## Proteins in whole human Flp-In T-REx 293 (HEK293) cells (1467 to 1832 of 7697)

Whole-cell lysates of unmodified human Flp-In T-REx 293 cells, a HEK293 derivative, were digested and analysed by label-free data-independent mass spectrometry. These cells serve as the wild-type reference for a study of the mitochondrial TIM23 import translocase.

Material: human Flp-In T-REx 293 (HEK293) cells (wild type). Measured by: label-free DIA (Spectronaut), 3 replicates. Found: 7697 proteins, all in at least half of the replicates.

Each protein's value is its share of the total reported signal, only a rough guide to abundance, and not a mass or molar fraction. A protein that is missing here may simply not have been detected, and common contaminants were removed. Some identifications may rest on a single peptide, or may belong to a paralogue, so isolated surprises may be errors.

gene	protein name	share (ppm)
PPIL4	Peptidyl-prolyl cis-trans isomerase-like 4	100
PDCD11	Protein RRP5 homolog	100
PPP1R7	Protein phosphatase 1 regulatory subunit 7	100
CTSD	Cathepsin D	100
GNPDA1	Glucosamine-6-phosphate deaminase 1	100
YY1	Transcriptional repressor protein YY1	100
FANCI	Fanconi anemia group I protein	100
SAMM50	Sorting and assembly machinery component 50 homolog	100
NDUFS7	NADH dehydrogenase [ubiquinone] iron-sulfur protein 7, mitochondrial	100
NCDN	Neurochondrin	100
TOP2B	DNA topoisomerase 2-beta	100
ACACA	Acetyl-CoA carboxylase 1	100
TBRG4	FAST kinase domain-containing protein 4	100
PRIM2	DNA primase large subunit	100
TARBP1	tRNA (guanosine(18)-2'-O)-methyltransferase TARBP1	100
CYCS	Cytochrome c	100
PGM3	Phosphoacetylglucosamine mutase	100
CBX5	Chromobox protein homolog 5	100
LANCL1	Glutathione S-transferase LANCL1	100
ERLIN2	Erlin-2	100
CDC16	Cell division cycle protein 16 homolog	100
NUP160	Nuclear pore complex protein Nup160	100
NDUFV1	NADH dehydrogenase [ubiquinone] flavoprotein 1, mitochondrial	100
ATP5F1D	ATP synthase F(1) complex subunit delta, mitochondrial	100
LRRC41	Leucine-rich repeat-containing protein 41	100
GNS	N-acetylglucosamine-6-sulfatase	100
PIN4	Peptidyl-prolyl cis-trans isomerase NIMA-interacting 4	100
POLR2B	DNA-directed RNA polymerase II subunit RPB2	100
NUP88	Nuclear pore complex protein Nup88	100
RRP9	U3 small nucleolar RNA-interacting protein 2	100
FDPS	Farnesyl pyrophosphate synthase	100
RBM34	RNA-binding protein 34	100
COPZ1	Coatomer subunit zeta-1	100
FAM3C	Protein FAM3C	100
UQCRB	Cytochrome b-c1 complex subunit 7	100
RAD50	DNA repair protein RAD50	100
DPH5	Diphthine methyl ester synthase	100
RNASEH2A	Ribonuclease H2 subunit A	100
SMAD3	Mothers against decapentaplegic homolog 3	100
RBM26	RNA-binding protein 26	100
PRKAR2A	cAMP-dependent protein kinase type II-alpha regulatory subunit	100
OSBPL8	Oxysterol-binding protein-related protein 8	100
MPI	Mannose-6-phosphate isomerase	100
NHP2	H/ACA ribonucleoprotein complex subunit 2	100
TRIM25	E3 ubiquitin/ISG15 ligase TRIM25	100
ACOT13	Acyl-coenzyme A thioesterase 13	100
TM9SF2	Transmembrane 9 superfamily member 2	100
SCAMP3	Secretory carrier-associated membrane protein 3	100
TES	Testin	100
RAB8A	Ras-related protein Rab-8A	100
PDS5A	Sister chromatid cohesion protein PDS5 homolog A	100
LSM12	Protein LSM12	99
DTD1	D-aminoacyl-tRNA deacylase 1	99
DENR	Density-regulated protein	99
NDUFS3	NADH dehydrogenase [ubiquinone] iron-sulfur protein 3, mitochondrial	99
NKRF	NF-kappa-B-repressing factor	99
SUCLG1	Succinate--CoA ligase [ADP/GDP-forming] subunit alpha, mitochondrial	99
LUC7L	Putative RNA-binding protein Luc7-like 1	99
UBE2O	(E3-independent) E2 ubiquitin-conjugating enzyme	99
PPP4R3A	Serine/threonine-protein phosphatase 4 regulatory subunit 3A	99
MSN	Moesin	99
MOB1A	MOB kinase activator 1A	98
YKT6	Synaptobrevin homolog YKT6	98
UQCRQ	Cytochrome b-c1 complex subunit 8	98
PPP4C	Serine/threonine-protein phosphatase 4 catalytic subunit	98
FTO	Alpha-ketoglutarate-dependent dioxygenase FTO	98
CTSB	Cathepsin B	98
SPCS3	Signal peptidase complex subunit 3	98
SNX9	Sorting nexin-9	98
ACADVL	Very long-chain specific acyl-CoA dehydrogenase, mitochondrial	98
THOC1	THO complex subunit 1	98
DHX29	ATP-dependent RNA helicase DHX29	98
STAG2	Cohesin subunit SA-2	98
MPST	3-mercaptopyruvate sulfurtransferase	98
CD2AP	CD2-associated protein	98
UGP2	UTP--glucose-1-phosphate uridylyltransferase	98
FKBP5	Peptidyl-prolyl cis-trans isomerase FKBP5	98
IARS2	Isoleucine--tRNA ligase, mitochondrial	98
NT5DC1	5'-nucleotidase domain-containing protein 1	98
CARS2	Probable cysteine--tRNA ligase, mitochondrial	98
ACYP1	Acylphosphatase-1	97
RAB21	Ras-related protein Rab-21	97
UBE2A	Ubiquitin-conjugating enzyme E2 A	97
UFL1	E3 UFM1-protein ligase 1	97
TM9SF3	Transmembrane 9 superfamily member 3	97
PLPBP	Pyridoxal phosphate homeostasis protein	97
ATP2B4	Plasma membrane calcium-transporting ATPase 4	97
ABCC1	Multidrug resistance-associated protein 1	97
PUS1	Pseudouridylate synthase 1 homolog	97
MYO1C	Unconventional myosin-Ic	97
BMS1	Ribosome biogenesis protein BMS1 homolog	97
PBDC1	Protein PBDC1	96
TRAPPC5	Trafficking protein particle complex subunit 5	96
NUP153	Nuclear pore complex protein Nup153	96
STT3B	Dolichyl-diphosphooligosaccharide--protein glycosyltransferase subunit STT3B	96
DNPH1	5-hydroxymethyl-dUMP N-hydrolase	96
SPAG9	C-Jun-amino-terminal kinase-interacting protein 4	96
DYNC1LI1	Cytoplasmic dynein 1 light intermediate chain 1	96
REEP5	Receptor expression-enhancing protein 5	96
NUP98	Nuclear pore complex protein Nup98-Nup96	96
CPS1	Carbamoyl-phosphate synthase [ammonia], mitochondrial	95
MRI1	Methylthioribose-1-phosphate isomerase	95
PRP4K	Serine/threonine-protein kinase PRP4 homolog	95
GTF2F1	General transcription factor IIF subunit 1	95
CSRP2	Cysteine and glycine-rich protein 2	95
MAZ	Myc-associated zinc finger protein	95
LARP4B	La-related protein 4B	95
BANF1	Barrier-to-autointegration factor	95
CYP51A1	Lanosterol 14-alpha demethylase	95
GNPDA2	Glucosamine-6-phosphate deaminase 2	95
LSS	Lanosterol synthase	95
ERI3	ERI1 exoribonuclease 3	95
GATB	Glutamyl-tRNA(Gln) amidotransferase subunit B, mitochondrial	95
VPS25	Vacuolar protein-sorting-associated protein 25	95
GORASP2	Golgi reassembly-stacking protein 2	94
RAVER1	Ribonucleoprotein PTB-binding 1	94
IPO11	Importin-11	94
NSD2	Histone-lysine N-methyltransferase NSD2	94
RPS6KA3	Ribosomal protein S6 kinase alpha-3	94
DCTN4	Dynactin subunit 4	94
ARL8B	ADP-ribosylation factor-like protein 8B	94
NIPSNAP1	Protein NipSnap homolog 1	94
SYMPK	Symplekin	94
P3H1	Prolyl 3-hydroxylase 1	94
UGDH	UDP-glucose 6-dehydrogenase	94
RPA3	Replication protein A 14 kDa subunit	94
BAZ1B	Tyrosine-protein kinase BAZ1B	94
RNPS1	RNA-binding protein with serine-rich domain 1	94
ARL6IP5	PRA1 family protein 3	93
HELLS	Lymphoid-specific helicase	93
FH	Fumarate hydratase, mitochondrial	93
CRNKL1	Crooked neck-like protein 1	93
HEXB	Beta-hexosaminidase subunit beta	93
CRYZ	Quinone oxidoreductase	93
DNAJC2	DnaJ homolog subfamily C member 2	93
HGS	Hepatocyte growth factor-regulated tyrosine kinase substrate	93
RPRD1B	Regulation of nuclear pre-mRNA domain-containing protein 1B	93
COQ8A	Atypical kinase COQ8A, mitochondrial	92
NUTF2	Nuclear transport factor 2	92
MAP7	Ensconsin	92
RAD23A	UV excision repair protein RAD23 homolog A	92
YES1	Tyrosine-protein kinase Yes	92
KPNA4	Importin subunit alpha-3	92
NOP16	Nucleolar protein 16	92
FXR2	RNA-binding protein FXR2	92
SEC61B	Protein transport protein Sec61 subunit beta	92
PRIM1	DNA primase small subunit	92
TTC1	Tetratricopeptide repeat protein 1	92
TP53BP2	Apoptosis-stimulating of p53 protein 2	92
TCEA1	Transcription elongation factor A protein 1	92
CPD	Carboxypeptidase D	92
HSP90AB4P	Putative heat shock protein HSP 90-beta 4	91
KLC2	Kinesin light chain 2	91
TIGAR	Fructose-2,6-bisphosphatase TIGAR	91
LACTB2	Endoribonuclease LACTB2	91
CLPTM1	Putative lipid scramblase CLPTM1	91
RTRAF	RNA transcription, translation and transport factor protein	91
OGDH	2-oxoglutarate dehydrogenase complex component E1	91
ITPR2	Inositol 1,4,5-trisphosphate-gated calcium channel ITPR2	91
NRAS	GTPase NRas	91
CFAP20	Cilia- and flagella-associated protein 20	91
TM9SF4	Transmembrane 9 superfamily member 4	91
UNC119B	Protein unc-119 homolog B	91
RSL24D1	Probable ribosome biogenesis protein RLP24	91
UBTF	Nucleolar transcription factor 1	91
P4HA1	Prolyl 4-hydroxylase subunit alpha-1	91
MRPL2	Large ribosomal subunit protein uL2m	91
MRPS6	Small ribosomal subunit protein bS6m	91
SEPTIN7	Septin-7	91
POLR2G	DNA-directed RNA polymerase II subunit RPB7	91
DAP3	Small ribosomal subunit protein mS29	91
EXOSC5	Exosome complex component RRP46	91
RBM10	RNA-binding protein 10	91
SMAP1	Stromal membrane-associated protein 1	90
SLC38A2	Sodium-coupled neutral amino acid symporter 2	90
RSU1	Ras suppressor protein 1	90
TOLLIP	Toll-interacting protein	90
TRAPPC3	Trafficking protein particle complex subunit 3	90
DDI2	Protein DDI1 homolog 2	90
PPP1CB	Serine/threonine-protein phosphatase PP1-beta catalytic subunit	90
PTMA	Prothymosin alpha	90
RCL1	RNA 3'-terminal phosphate cyclase-like protein	90
AP2S1	AP-2 complex subunit sigma	90
PRPF3	U4/U6 small nuclear ribonucleoprotein Prp3	90
ESYT2	Extended synaptotagmin-2	90
NDUFA2	NADH dehydrogenase [ubiquinone] 1 alpha subcomplex subunit 2	90
PSPH	Phosphoserine phosphatase	90
NUP85	Nuclear pore complex protein Nup85	89
RAB10	Ras-related protein Rab-10	89
SUPT4H1	Transcription elongation factor SPT4	89
THEM6	Protein THEM6	89
WBP2	WW domain-binding protein 2	89
POLR3A	DNA-directed RNA polymerase III subunit RPC1	89
PPP2R5D	Serine/threonine-protein phosphatase 2A 56 kDa regulatory subunit delta isoform	89
DCXR	L-xylulose reductase	89
DFFA	DNA fragmentation factor subunit alpha	89
TXNRD2	Thioredoxin reductase 2, mitochondrial	89
SLC25A10	Mitochondrial dicarboxylate carrier	89
ACTN1	Alpha-actinin-1	89
TACO1	Translational activator of cytochrome c oxidase 1	89
EMC6	ER membrane protein complex subunit 6	89
PTPN11	Tyrosine-protein phosphatase non-receptor type 11	89
UBA6	Ubiquitin-like modifier-activating enzyme 6	89
SF1	Splicing factor 1	89
ALDH5A1	Succinate-semialdehyde dehydrogenase, mitochondrial	89
GTPBP1	GTP-binding protein 1	88
PM20D2	Xaa-Arg dipeptidase	88
SNX5	Sorting nexin-5	88
GNL3L	Guanine nucleotide-binding protein-like 3-like protein	88
LSM2	U6 snRNA-associated Sm-like protein LSm2	88
AP3S1	AP-3 complex subunit sigma-1	88
DDRGK1	DDRGK domain-containing protein 1	88
GFPT2	Glutamine--fructose-6-phosphate aminotransferase [isomerizing] 2	88
NECAP2	Adaptin ear-binding coat-associated protein 2	88
NUDT19	Acyl-coenzyme A diphosphatase NUDT19	88
POLE3	DNA polymerase epsilon subunit 3	88
EXOSC4	Exosome complex component RRP41	88
EIF1	Eukaryotic translation initiation factor 1	88
SPTAN1	Spectrin alpha chain, non-erythrocytic 1	88
ARIH1	E3 ubiquitin-protein ligase ARIH1	88
TRMT2A	tRNA (uracil-5-)-methyltransferase homolog A	87
GNAI2	Guanine nucleotide-binding protein G(i) subunit alpha-2	87
LETM1	Mitochondrial proton/calcium exchanger protein	87
PELO	Protein pelota homolog	87
ARRB2	Beta-arrestin-2	87
NCAPG2	Condensin-2 complex subunit G2	87
UBA3	NEDD8-activating enzyme E1 catalytic subunit	87
UBFD1	Ubiquitin domain-containing protein UBFD1	87
EIF2B4	Translation initiation factor eIF2B subunit delta	87
DYNLRB1	Dynein light chain roadblock-type 1	87
MAK16	Protein MAK16 homolog	87
AGL	Glycogen debranching enzyme	87
CNP	2',3'-cyclic-nucleotide 3'-phosphodiesterase	87
PTRH2	Peptidyl-tRNA hydrolase 2, mitochondrial	87
EXOSC6	Exosome complex component MTR3	87
PHIP	PH-interacting protein	87
PTDSS1	Phosphatidylserine synthase 1	87
AP3D1	AP-3 complex subunit delta-1	86
CDK5RAP3	CDK5 regulatory subunit-associated protein 3	86
IRF2BP1	Interferon regulatory factor 2-binding protein 1	86
LAMB1	Laminin subunit beta-1	86
NDUFA13	NADH dehydrogenase [ubiquinone] 1 alpha subcomplex subunit 13	86
VAMP7	Vesicle-associated membrane protein 7	86
DPP3	Dipeptidyl peptidase 3	86
CCDC86	Coiled-coil domain-containing protein 86	86
CEBPZ	CCAAT/enhancer-binding protein zeta	86
CCDC137	Coiled-coil domain-containing protein 137	86
UMPS	Uridine 5'-monophosphate synthase	86
OCIAD1	OCIA domain-containing protein 1	86
ROMO1	Reactive oxygen species modulator 1	86
TELO2	Telomere length regulation protein TEL2 homolog	86
METAP1	Methionine aminopeptidase 1	86
ATXN2L	Ataxin-2-like protein	86
GCLC	Glutamate--cysteine ligase catalytic subunit	86
PKN2	Serine/threonine-protein kinase N2	86
BTF3L4	Transcription factor BTF3 homolog 4	85
MT-ND1	NADH-ubiquinone oxidoreductase chain 1	85
LARP4	La-related protein 4	85
CAPN1	Calpain-1 catalytic subunit	85
QNG1	Queuosine 5'-phosphate N-glycosylase/hydrolase	85
TPD52	Tumor protein D52	85
RACGAP1	Rac GTPase-activating protein 1	85
NUDCD1	NudC domain-containing protein 1	85
JAGN1	Protein jagunal homolog 1	85
RRP15	RRP15-like protein	85
PDXP	Chronophin	85
LTV1	Protein LTV1 homolog	85
SNX27	Sorting nexin-27	85
OGT	UDP-N-acetylglucosamine--peptide N-acetylglucosaminyltransferase 110 kDa subunit	85
HIBCH	3-hydroxyisobutyryl-CoA hydrolase, mitochondrial	85
CSNK1A1	Casein kinase I isoform alpha	84
UBR4	E3 ubiquitin-protein ligase UBR4	84
MYEF2	Myelin expression factor 2	84
DSP	Desmoplakin	84
H1-4	Histone H1.4	84
ZYX	Zyxin	84
BOP1	Ribosome biogenesis protein BOP1	84
MAGT1	Dolichyl-diphosphooligosaccharide--protein glycosyltransferase subunit MAGT1	84
CCNB1	G2/mitotic-specific cyclin-B1	84
SF3B4	Splicing factor 3B subunit 4	84
EEF1A2	Elongation factor 1-alpha 2	84
COX7A2	Cytochrome c oxidase subunit 7A2, mitochondrial	84
CTR9	RNA polymerase-associated protein CTR9 homolog	84
DCAF13	DDB1- and CUL4-associated factor 13	84
TMEM161B	Transmembrane protein 161B	83
C11orf98	Uncharacterized protein C11orf98	83
POU2F1	POU domain, class 2, transcription factor 1	83
BPNT1	3'(2'),5'-bisphosphate nucleotidase 1	83
CTDP1	RNA polymerase II subunit A C-terminal domain phosphatase	83
RPRD1A	Regulation of nuclear pre-mRNA domain-containing protein 1A	83
ATP5ME	ATP synthase F(0) complex subunit e, mitochondrial	83
ZCCHC3	Zinc finger CCHC domain-containing protein 3	83
MTCH2	Mitochondrial carrier homolog 2	83
FIS1	Mitochondrial fission 1 protein	83
CLMN	Calmin	83
CD47	Leukocyte surface antigen CD47	83
IMPA1	Inositol monophosphatase 1	83
UBXN1	UBX domain-containing protein 1	82
GMPPB	Mannose-1-phosphate guanylyltransferase catalytic subunit beta	82
RBM4	RNA-binding protein 4	82
GRHPR	Glyoxylate reductase/hydroxypyruvate reductase	82
RPAP3	RNA polymerase II-associated protein 3	82
MRPL11	Large ribosomal subunit protein uL11m	82
ENY2	Transcription and mRNA export factor ENY2	82
SLK	STE20-like serine/threonine-protein kinase	82
WDR70	WD repeat-containing protein 70	82
GATD1	Glutamine amidotransferase-like class 1 domain-containing protein 1	82
CTSC	Dipeptidyl peptidase 1	82
NCKAP1	Nck-associated protein 1	82
NUP54	Nucleoporin p54	82
RCOR1	REST corepressor 1	82
RIF1	Telomere-associated protein RIF1	82
CTPS2	CTP synthase 2	81
CCDC6	Coiled-coil domain-containing protein 6	81
TARS2	Threonine--tRNA ligase, mitochondrial	81
ACADSB	Short/branched chain specific acyl-CoA dehydrogenase, mitochondrial	81
PRPF31	U4/U6 small nuclear ribonucleoprotein Prp31	81
UBQLN1	Ubiquilin-1	81
CLPTM1L	Lipid scramblase CLPTM1L	81
CNOT9	CCR4-NOT transcription complex subunit 9	81
SRP19	Signal recognition particle 19 kDa protein	81
MORF4L1	Mortality factor 4-like protein 1	81
RBM27	RNA-binding protein 27	81
THOC3	THO complex subunit 3	81
MRPL19	Large ribosomal subunit protein bL19m	81
TMA16	Translation machinery-associated protein 16	81
FAM162A	Protein FAM162A	81
SMPD4	Sphingomyelin phosphodiesterase 4	81
ALKBH5	RNA demethylase ALKBH5	81
DYNC1LI2	Cytoplasmic dynein 1 light intermediate chain 2	81
CORO7	Coronin-7	80
POLD1	DNA polymerase delta catalytic subunit	80
DHPS	Deoxyhypusine synthase	80
FRG1	Protein FRG1	80
SIGMAR1	Sigma non-opioid intracellular receptor 1	80
PACSIN2	Protein kinase C and casein kinase substrate in neurons protein 2	80
UNC45A	Protein unc-45 homolog A	80
WDR82	WD repeat-containing protein 82	80
GGCT	Gamma-glutamylcyclotransferase	80
LRWD1	Leucine-rich repeat and WD repeat-containing protein 1	80
UTP14A	U3 small nucleolar RNA-associated protein 14 homolog A	80
AP2A1	AP-2 complex subunit alpha-1	80
COPS8	COP9 signalosome complex subunit 8	80
PTBP3	Polypyrimidine tract-binding protein 3	80
SCML2	Sex comb on midleg-like protein 2	79
LYPLA1	Acyl-protein thioesterase 1	79
ABCB7	Iron-sulfur clusters transporter ABCB7, mitochondrial	79
RIOK2	Serine/threonine-protein kinase RIO2	79
GTF3C5	General transcription factor 3C polypeptide 5	79
RELA	Transcription factor p65	79
PDCD2	Programmed cell death protein 2	79
DHX37	Probable ATP-dependent RNA helicase DHX37	79
RAB6A	Ras-related protein Rab-6A	79
COPS4	COP9 signalosome complex subunit 4	79
TRAPPC1	Trafficking protein particle complex subunit 1	79
PQBP1	Polyglutamine-binding protein 1	79
NUDCD2	NudC domain-containing protein 2	79
CYB5B	Cytochrome b5 type B	79
ANAPC7	Anaphase-promoting complex subunit 7	79
CPSF2	Cleavage and polyadenylation specificity factor subunit 2	79
MACROH2A2	Core histone macro-H2A.2	79
DUS3L	tRNA-dihydrouridine(47) synthase [NAD(P)(+)]-like	79
ALG5	Dolichyl-phosphate beta-glucosyltransferase	79
DNAJB11	DnaJ homolog subfamily B member 11	79
CD2BP2	CD2 antigen cytoplasmic tail-binding protein 2	78
FAM120A	Constitutive coactivator of PPAR-gamma-like protein 1	78